## cysS Cysteine--tRNA ligase, Proteus mirabilis

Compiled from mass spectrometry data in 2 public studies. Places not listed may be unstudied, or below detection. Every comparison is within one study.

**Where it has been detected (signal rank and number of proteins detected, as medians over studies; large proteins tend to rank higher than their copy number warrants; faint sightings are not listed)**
  biofilm (Proteus mirabilis with Escherichia coli): rank 520 of 5300 (1 study)
  biofilm (Proteus mirabilis with Escherichia coli with Enterococcus faecalis): rank 560 of 5700 (1 study)
  cultured cells: rank 320 of 1700 (1 study)
  biofilm (Proteus mirabilis with Enterococcus faecalis): rank 640 of 5000 (1 study)